**Mus musculus MAGUK p55 subfamily member 3 (Mpp3)**

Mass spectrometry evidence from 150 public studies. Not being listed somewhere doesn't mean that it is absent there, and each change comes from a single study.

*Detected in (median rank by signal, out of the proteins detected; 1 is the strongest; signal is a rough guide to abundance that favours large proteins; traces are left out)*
- Purkinje cells: no. 350 of 2600 (1 study)
- primary neurons: no. 1300 of 9200 (1 study)
- cerebellum: no. 880 of 3600 (11 studies, middle half 820 to 1200)
- midbrain: no. 1100 of 5100 (1 study)
- thalamus: no. 1600 of 8800 (1 study)
- corpus callosum: no. 1300 of 5100 (2 studies)
- nucleus accumbens: no. 1300 of 5400 (1 study)
- cerebral cortex: no. 1400 of 5600 (12 studies, middle half 1100 to 1600)
- brain: no. 1400 of 4700 (44 studies, middle half 1200 to 2300)
- striatum: no. 1600 of 5400 (8 studies, middle half 1200 to 1900)
- prefrontal cortex: no. 1600 of 5600 (4 studies, 1300 to 3200)
- medial prefrontal cortex: no. 1100 of 2400 (1 study)
- frontal cortex: no. 1700 of 5400 (2 studies, 1600 to 1800)
- hippocampus: no. 1600 of 4400 (37 studies, middle half 1400 to 1900)
- cortex: no. 1900 of 5400 (2 studies, 1700 to 2100)
- cortical neurons: no. 2300 of 6900 (3 studies, 1300 to 4700)
- dentate gyrus: no. 1800 of 3800 (2 studies, 1500 to 2000)
- mixed forebrain culture: no. 1800 of 3300 (1 study)
- forearm bone: no. 2500 of 6400 (1 study)
- pelvis: no. 2500 of 6100 (1 study)
- olfactory bulb: no. 2400 of 5200 (2 studies, 2200 to 2500)
- cultured hippocampal neurons: no. 2300 of 4400 (1 study)
- hypothalamus: no. 2700 of 6300 (5 studies, 2000 to 3200)
- femur: no. 2800 of 6200 (1 study)
- neuroblastoma tumor: no. 3500 of 8200 (2 studies, 3400 to 3600)
- hippocampal neurons: no. 3300 of 7300 (2 studies, 2100 to 4400)
- calvaria: no. 2700 of 4600 (1 study)
- hippocampal CA pyramidal cell layer: no. 2500 of 3800 (1 study)
- kidney: no. 3800 of 8200 (2 studies, 3700 to 3900)
- retina: no. 3500 of 6700 (4 studies, 2500 to 3900)
- neural retina: no. 3400 of 6200 (2 studies)
- forebrain: no. 4200 of 7600 (1 study)
- NSC-34 cells: no. 4100 of 6300 (1 study)

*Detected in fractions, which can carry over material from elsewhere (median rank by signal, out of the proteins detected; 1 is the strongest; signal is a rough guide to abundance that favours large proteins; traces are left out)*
- cerebellum, synaptic membranes: no. 430 of 3000 (1 study)
- cerebral cortex, synaptosomes: no. 920 of 6400 (2 studies, 680 to 1200)
- brain, membranes: no. 770 of 3900 (3 studies, 720 to 870)
- brain, synaptoneurosomes: no. 850 of 4300 (1 study)
- hippocampus, synaptosomes: no. 1100 of 5000 (3 studies, 820 to 1400)
- brain, synaptic vesicles: no. 860 of 3100 (1 study)
- cerebral cortex, synaptoneurosomes: no. 1500 of 8600 (1 study)
- cerebral cortex, cytosol: no. 1600 of 8200 (1 study)
- hippocampus, cytosol: no. 1600 of 7800 (1 study)
- striatum, synaptosomes: no. 2100 of 7800 (1 study)

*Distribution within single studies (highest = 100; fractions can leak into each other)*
- brain 100, kidney 31, liver 28
- cerebellum 100, hippocampus 35, cerebral cortex 27
- brain 100, liver 25, kidney 19
- brain 100, skeletal muscle 41
- cerebellum 100, frontal cortex 45, hippocampus 33, striatum 32, down to tectum 25

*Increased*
- brain of C57BL/6J mice | 4 weeks vs 1 week of age | 2.5-fold (n=9)
- neocortex lysate of CD-1 mice | E15.5 vs E14 | 1.6-fold (n=3)

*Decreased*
- corpus callosum of mice | lysolecithin lesion at 14 dpi vs no injection | 1.6-fold (n=5)
- YFP-high sorted Purkinje neurons of mice | Mfn2 knockout vs control, at 8 weeks | 1.7-fold (n=3)

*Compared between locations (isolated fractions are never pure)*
- Mus musculus | isolated brain endothelial cells vs full brain tissue | quantified only in Full brain (n=4)
- Mus musculus synaptic membranes | cerebellum vs hippocampus, males | 3.1-fold higher (n=4)
- Mus musculus | cerebellum vs frontal cortex | 2.2-fold higher (n=8)
- Mus musculus | dorsal spinal cord vs dorsal root ganglia | quantified only in Spinal cord (n=6)
- Mus musculus | kidney vs brain | 3.3-fold lower (n=2)
- Mus musculus | kidney vs brain | 5.4-fold lower (n=2)
- Mus musculus | liver vs brain | 3.6-fold lower (n=2)
- Mus musculus | liver vs brain | 4-fold lower (n=2)